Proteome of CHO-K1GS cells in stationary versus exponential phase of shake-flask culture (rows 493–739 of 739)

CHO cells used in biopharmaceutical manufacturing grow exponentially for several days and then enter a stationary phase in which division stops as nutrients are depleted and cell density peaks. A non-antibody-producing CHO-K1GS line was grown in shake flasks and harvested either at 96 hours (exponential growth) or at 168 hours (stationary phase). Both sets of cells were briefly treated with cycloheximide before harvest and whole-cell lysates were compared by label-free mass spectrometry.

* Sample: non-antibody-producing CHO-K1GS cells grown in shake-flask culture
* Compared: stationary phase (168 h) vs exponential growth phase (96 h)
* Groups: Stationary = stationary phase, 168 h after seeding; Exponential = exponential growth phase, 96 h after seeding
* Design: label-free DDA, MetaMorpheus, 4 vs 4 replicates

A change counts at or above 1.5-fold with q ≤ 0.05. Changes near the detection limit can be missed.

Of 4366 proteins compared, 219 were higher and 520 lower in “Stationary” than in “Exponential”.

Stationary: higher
* Spermidine synthase (I79_022093) — 1.5x

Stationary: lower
* Metastasis-associated protein MTA2 (Mta2) — 1.8x
* Dynein light chain (LOC100755794) — 1.8x
* receptor protein-tyrosine kinase (I79_020426) — 1.8x
* Inner centromere protein (Incenp) — 1.8x
* La-related protein 4 (I79_015596) — 1.8x
* Semaphorin-3B (Sema3b) — 1.8x
* ORM1-like protein (Ormdl2) — 1.8x
* DNA-directed RNA polymerase (I79_020604) — 1.8x
* DNA-directed RNA polymerase I subunit RPA43 (I79_024034) — 1.8x
* Prolyl 4-hydroxylase subunit alpha-2 (I79_005437) — 1.8x
* REST corepressor 3 (Rcor3) — 1.8x
* Renin receptor (I79_000575) — 1.8x
* Testis-expressed protein 30 (Tex30) — 1.8x
* NF-kappa-B inhibitor-like protein 2 (I79_004459) — 1.8x
* Solute carrier family 12 member 1 (I79_013558) — 1.8x
* ATP-dependent RNA helicase (Ddx24) — 1.8x
* Putative global transcription activator SNF2L4 (Smarca4) — 1.8x
* Angio-associated migratory cell protein (I79_022151) — 1.8x
* Protein timeless-like (I79_013483) — 1.8x
* CMP-N-acetylneuraminate-beta-galactosamide-alpha-2,3-sialyltransferase 1 (I79_025546) — 1.8x
* Protein SCAF11 isoform X1 (Scaf11) — 1.8x
* Double-strand break repair protein (Mre11) — 1.8x
* Mitotic arrest deficient 2 like 1 (Mad2l1) — 1.8x
* Developmentally-regulated GTP-binding protein 1 (I79_017418) — 1.8x
* Metastasis-associated protein MTA3 (I79_001564) — 1.8x
* RNA-binding protein 27 (I79_010042) — 1.8x
* RNA polymerase II-associated factor 1 homolog (I79_010774) — 1.8x
* Transcriptional repressor p66 alpha (I79_005066) — 1.8x
* Nuclear receptor subfamily 2 group C member 1 (Nr2c1) — 1.8x
* Replication factor C subunit 1 (I79_023731) — 1.8x
* F-box-like/WD repeat-containing protein TBL1X (I79_018237) — 1.8x
* Phosphatidylinositol-binding clathrin assembly protein (I79_015831) — 1.8x
* KN motif and ankyrin repeat domain-containing protein 1 (I79_023827) — 1.8x
* Thioredoxin-like protein 1 (I79_005547) — 1.7x
* Zinc fingers and homeoboxes protein 1 (Zhx1) — 1.7x
* Anaphase-promoting complex subunit 1 (I79_003456) — 1.7x
* Pentatricopeptide repeat-containing protein 1 (Ptcd1) — 1.7x
* UBX domain protein 8 (Ubxn8) — 1.7x
* Polypyrimidine tract-binding protein 1 (I79_023431) — 1.7x
* HECT-type E3 ubiquitin transferase (I79_000157) — 1.7x
* Mitofusin-2 (Mfn2) — 1.7x
* Aurora kinase (I79_023358) — 1.7x
* Protein canopy-like 3 (I79_013326) — 1.7x
* Replication factor C subunit 5 (I79_001208) — 1.7x
* Integrator complex subunit 10 (I79_006076) — 1.7x
* Chondroitin sulfate proteoglycan 4 (I79_003599) — 1.7x
* Nucleolar GTP-binding protein 2 (Gnl2) — 1.7x
* Mitochondrial import inner membrane translocase subunit TIM50 (I79_010784) — 1.7x
* Reactive oxygen species modulator 1 (Romo1) — 1.7x
* LRP chaperone MESD (Mesd) — 1.7x
* Granulins (Grn) — 1.7x
* Cell division cycle protein 27 homolog (I79_009654) — 1.7x
* RNA polymerase-associated protein LEO1 (I79_000125) — 1.7x
* Kinesin-like protein (I79_019239) — 1.7x
* RNA-binding protein 5 (I79_006633) — 1.7x
* Superkiller viralicidic activity 2-like 2 (I79_010238) — 1.7x
* High density lipoprotein binding protein (Hdlbp) — 1.7x
* Beta-1,3-glucosyltransferase (I79_002074) — 1.7x
* Periphilin-1 (I79_022501) — 1.7x
* RNA helicase (Ddx28) — 1.7x
* E3 ubiquitin-protein ligase (Trip12) — 1.7x
* Alpha-tectorin (I79_019877) — 1.7x
* SWI/SNF-related matrix-associated actin-dependent regulator chromatin subfamily E member 1 (I79_025824) — 1.7x
* Syntaxin-18 (Stx18) — 1.7x
* rRNA adenine N(6)-methyltransferase (I79_006369) — 1.7x
* DNA-directed RNA polymerase subunit (I79_010857) — 1.7x
* Tripeptidyl-peptidase 1 (I79_021722) — 1.7x
* NGFI-A-binding protein 2 (Nab2) — 1.7x
* Beta-2-microglobulin (I79_003745) — 1.7x
* N-acylneuraminate cytidylyltransferase (I79_009906) — 1.7x
* Histone-lysine N-methyltransferase (I79_018830) — 1.7x
* Dystroglycan 1 (I79_006654) — 1.7x
* Sulfatase-modifying factor 2 (I79_017657) — 1.7x
* Collagen alpha-1(IV) chain (I79_019500) — 1.7x
* Replication factor C subunit 3 (I79_020413) — 1.7x
* SHC SH2 domain-binding protein 1 (Shcbp1) — 1.7x
* Iron-sulfur cluster assembly 1 homolog, mitochondrial (I79_009483) — 1.7x
* Interferon-inducible protein (I79_004483) — 1.7x
* Neogenin (I79_008978) — 1.7x
* Peptidyl-glycine alpha-amidating monooxygenase B (Pam) — 1.7x
* Mediator of RNA polymerase II transcription subunit 6 (MED6) — 1.7x
* DNA-directed RNA polymerases I, II, and III subunit RPABC3 (Polr2h) — 1.7x
* Histone-lysine N-methyltransferase, H3 lysine-9 specific 3 (I79_016441) — 1.7x
* Nucleobindin-2 (I79_022367) — 1.7x
* Protein KIAA1967-like (I79_001511) — 1.7x
* peptidylprolyl isomerase (Fkbp9) — 1.7x
* Protein-serine/threonine kinase (I79_019419) — 1.7x
* RING-type E3 ubiquitin transferase (I79_004952) — 1.7x
* Equilibrative nucleoside transporter 2 (Slc29a2) — 1.7x
* General transcription factor 3C polypeptide 4 (Gtf3c4) — 1.7x
* Alpha-galactosidase (Naga) — 1.7x
* Multidrug resistance protein 3 (I79_013606) — 1.7x
* Myosin regulatory light polypeptide 9 (I79_016552) — 1.7x
* AT-rich interactive domain-containing protein 1A (I79_016195) — 1.7x
* Parafibromin (I79_014650) — 1.7x
* T-cell immunomodulatory protein (I79_017240) — 1.7x
* Selenoprotein N (I79_019013) — 1.7x
* Ubiquitin-associated protein 2 (I79_019712) — 1.7x
* Cyclin-K (I79_010592) — 1.7x
* TOX high mobility group box family member 4 (Tox4) — 1.7x
* SWI/SNF complex subunit SMARCC1 (I79_011288) — 1.6x
* Bone marrow stromal antigen 2 (Bst2) — 1.6x
* methenyltetrahydrofolate cyclohydrolase (Mthfd2) — 1.6x
* Protein ALO17 (I79_002362) — 1.6x
* Nucleolar protein 9 (I79_025138) — 1.6x
* ATP-dependent RNA helicase DHX8 (I79_025978) — 1.6x
* Mediator of RNA polymerase II transcription subunit 14 (I79_000581) — 1.6x
* DNA methyltransferase 1-associated protein 1 (Dmap1) — 1.6x
* RISC-loading complex subunit TARBP2 (Tarbp2) — 1.6x
* DNA-directed RNA polymerase subunit (Znrd1) — 1.6x
* Canopy FGF signaling regulator 2 (Cnpy2) — 1.6x
* SWI/SNF-related matrix-associated actin-dependent regulator chromatin subfamily E member 1 (I79_025856) — 1.6x
* HEXIM P-TEFb complex subunit 1 (Hexim1) — 1.6x
* Cell division protein kinase 9 (Cdk9) — 1.6x
* DNA helicase (I79_003354) — 1.6x
* Transmembrane protein C20orf108-like (I79_007853) — 1.6x
* Prolow-density lipoprotein receptor-related protein 1 (I79_015182) — 1.6x
* Integrator complex subunit 3 (Ints3) — 1.6x
* CTR9 homolog, Paf1/RNA polymerase II complex component (Ctr9) — 1.6x
* Serine palmitoyltransferase 1 (I79_016049) — 1.6x
* Eukaryotic translation initiation factor 5 (I79_004690) — 1.6x
* SWI/SNF-related matrix-associated actin-dependent regulator chromatin subfamily E member 1 (I79_026139) — 1.6x
* Zinc finger protein 830 (I79_001079) — 1.6x
* Bifunctional lysine-specific demethylase and histidyl-hydroxylase (I79_016901) — 1.6x
* DNA helicase (I79_001396) — 1.6x
* RB binding protein 5, histone lysine methyltransferase complex subunit (Rbbp5) — 1.6x
* COP9 signalosome complex subunit 7a (Cops7a) — 1.6x
* Sulfatase-modifying factor 2 (I79_017658) — 1.6x
* SWI/SNF-related matrix-associated actin-dependent regulator of chromatin subfamily B member 1 (I79_015935) — 1.6x
* CGG triplet repeat-binding protein 1 (Cggbp1) — 1.6x
* Non-structural maintenance of chromosomes element 1 homolog (I79_024385) — 1.6x
* E3 ubiquitin-protein ligase TRIM33 (I79_013076) — 1.6x
* Guanine nucleotide-binding protein subunit gamma (LOC103162614) — 1.6x
* Neudesin (I79_020139) — 1.6x
* RNA helicase (Ddx49) — 1.6x
* Replication factor C subunit 4 (Rfc4) — 1.6x
* Vesicle-associated membrane protein 4 (Vamp4) — 1.6x
* Protein transport protein Sec24D (I79_024278) — 1.6x
* General transcription factor II-I (I79_011629) — 1.6x
* Transmembrane protein 9 (Tmem9) — 1.6x
* Histone-binding protein RBBP7 (LOC100752761) — 1.6x
* Zinc finger CCCH domain-containing protein 4 (I79_017042) — 1.6x
* Disintegrin and metalloproteinase domain-containing protein 10 (I79_000174) — 1.6x
* Guanine nucleotide-binding protein G(i) subunit alpha-2 (I79_006630) — 1.6x
* DNA-directed RNA polymerase I subunit RPA49 (I79_011909) — 1.6x
* Nicastrin (I79_006475) — 1.6x
* Transmembrane protein 131 (I79_004086) — 1.6x
* Cytochrome c oxidase assembly protein COX20, mitochondrial (I79_006361) — 1.6x
* Golgi apparatus protein 1 (I79_017870) — 1.6x
* Adrenal ferredoxin (I79_009403) — 1.6x
* Actin like 6A (Actl6a) — 1.6x
* Syndecan binding protein (Sdcbp) — 1.6x
* Crooked neck pre-mRNA splicing factor 1 (Crnkl1) — 1.6x
* DNA polymerase epsilon subunit 3 (I79_010260) — 1.6x
* RNA-binding protein 26 (I79_009779) — 1.6x
* KDEL motif-containing protein 1 (Poglut2) — 1.6x
* General transcription and DNA repair factor IIH helicase subunit XPB (I79_011220) — 1.6x
* Mitochondrial fission regulator (Mtfr2) — 1.6x
* Eukaryotic translation initiation factor 5 (I79_004688) — 1.6x
* Centrin-2 (I79_023548) — 1.6x
* Serine/arginine repetitive matrix protein 2 (I79_022432) — 1.6x
* Exosome component 10 (I79_022094) — 1.6x
* Tight junction protein ZO-2 (I79_025142) — 1.6x
* Eukaryotic translation initiation factor 1 (Eif1) — 1.6x
* Spartin (H671_1g1417) — 1.6x
* Parafibromin (I79_014652) — 1.6x
* Transformation related protein 53 binding protein 1 (I79_003771) — 1.6x
* Histone acetyltransferase type B catalytic subunit (I79_001268) — 1.6x
* Activating transcription factor 1 (Atf1) — 1.6x
* DNA-directed RNA polymerases I, II, and III subunit RPABC5 (I79_017983) — 1.6x
* Liver carboxylesterase 4 (I79_019626) — 1.6x
* DnaJ heat shock protein family (Hsp40) member B12 (Dnajb12) — 1.6x
* ATP-dependent RNA helicase DHX8 (I79_025952) — 1.6x
* BAT2 domain-containing protein 1 (I79_012731) — 1.6x
* Integrator complex subunit 11 (Ints11) — 1.6x
* Liver carboxylesterase 4 (I79_018763) — 1.6x
* AT-rich interactive domain-containing protein 2 (I79_019659) — 1.6x
* ER membrane protein complex subunit 3 (Emc3) — 1.6x
* Poly [ADP-ribose] polymerase (I79_014850) — 1.6x
* protein disulfide-isomerase (I79_008476) — 1.6x
* peptidylprolyl isomerase (Fkbp14) — 1.6x
* Superkiller complex protein 8 (Wdr61) — 1.5x
* Synaptosomal-associated protein 29 (I79_009516) — 1.5x
* General transcription factor IIH subunit 4 (Gtf2h4) — 1.5x
* ATP-dependent RNA helicase DHX8 (I79_026147) — 1.5x
* Negative elongation factor A (I79_011090) — 1.5x
* Ubiquinol-cytochrome c reductase complex chaperone CBP3-like (I79_007512) — 1.5x
* Transcription elongation factor B polypeptide 2 (I79_022430) — 1.5x
* Carboxylic ester hydrolase (I79_019629) — 1.5x
* Prostaglandin G/H synthase 2 (Ptgs2) — 1.5x
* HIV Tat-specific factor 1-like (I79_005970) — 1.5x
* Basement membrane-specific heparan sulfate proteoglycan core protein (I79_010495) — 1.5x
* Solute carrier family 53 member 1 (I79_006314) — 1.5x
* Nucleolar protein 16 (Nop16) — 1.5x
* RNA helicase (Ddx42) — 1.5x
* Chromobox protein-like 3 (I79_004410) — 1.5x
* Histone-binding protein RBBP4 (I79_006900) — 1.5x
* Pyruvate dehydrogenase phosphatase regulatory subunit (Pdpr) — 1.5x
* Mitotic checkpoint protein BUB3 (I79_018864) — 1.5x
* Ankycorbin (I79_011173) — 1.5x
* Histone-lysine N-methyltransferase, H3 lysine-9 specific 5 (I79_018903) — 1.5x
* Structural maintenance of chromosomes protein 6 (I79_009767) — 1.5x
* G protein nucleolar 3 like (Gnl3l) — 1.5x
* HCLS1-associated protein X-1 (I79_008035) — 1.5x
* Aldehyde oxidase (I79_014624) — 1.5x
* LAS1-like protein (Las1l) — 1.5x
* Spectrin alpha chain, brain (I79_020387) — 1.5x
* Tetratricopeptide repeat protein 13 (I79_002298) — 1.5x
* Phosphatidylinositol 4-kinase beta (Pi4kb) — 1.5x
* Elongation factor G, mitochondrial (Gfm1) — 1.5x
* ER membrane protein complex subunit 10 (I79_018470) — 1.5x
* Glutathione peroxidase (Gpx8) — 1.5x
* G-rich sequence factor 1 (I79_018295) — 1.5x
* ISY1 splicing factor homolog (Isy1) — 1.5x
* H-2 class I histocompatibility antigen, L-D alpha chain (I79_025552) — 1.5x
* Protein SDA1 (Sdad1) — 1.5x
* Spectrin beta chain, brain 1 (I79_010920) — 1.5x
* DNA-directed RNA polymerases I and III subunit RPAC2 (H671_4g11745) — 1.5x
* Alpha-mannosidase (Man2a2) — 1.5x
* GATA zinc finger domain-containing protein 1 (I79_002458) — 1.5x
* Glypican-6 (I79_000407) — 1.5x
* Integrator complex subunit 12 (I79_024430) — 1.5x
* Protein FAM111A (I79_024017) — 1.5x
* Condensin-2 complex subunit D3 (I79_001099) — 1.5x
* Cytochrome c oxidase assembly factor 6 (LOC100761903) — 1.5x
* Small integral membrane protein 26 (Smim26) — 1.5x
* phytanoyl-CoA dioxygenase (Phyh) — 1.5x
* Adducin 1 (Add1) — 1.5x
* DNA-directed RNA polymerases I and III subunit RPAC1 (I79_016238) — 1.5x
* Transcription initiation factor IIB (I79_018233) — 1.5x
* GID complex subunit 8 homolog (Gid8) — 1.5x
* Plasminogen activator inhibitor 1 RNA-binding protein (I79_018995) — 1.5x
* Cytospin-A (I79_012121) — 1.5x
* Golgi reassembly-stacking protein 1 (I79_013218) — 1.5x
* G-protein coupled receptor 143 (I79_015248) — 1.5x
* UDP-N-acetylglucosamine--peptide N-acetylglucosaminyltransferase 110 kDa subunit (I79_022343) — 1.5x
* Spectrin alpha chain, brain (I79_020389) — 1.5x
* Metalloreductase STEAP2 (Steap2) — 1.5x
* Protein HGH1 homolog (I79_015363) — 1.5x
* Ribosome-binding protein 1 (I79_001876) — 1.5x
* Fibronectin type III domain-containing protein 3B (I79_005935) — 1.5x
* Reticulocalbin-3 (I79_024805) — 1.5x
* DNA-directed RNA polymerase II subunit E (I79_009214) — 1.5x
* Alpha-mannosidase (I79_005430) — 1.5x
* Mini-chromosome maintenance complex-binding protein (I79_020767) — 1.5x
* KTEL motif-containing protein 1 (I79_017261) — 1.5x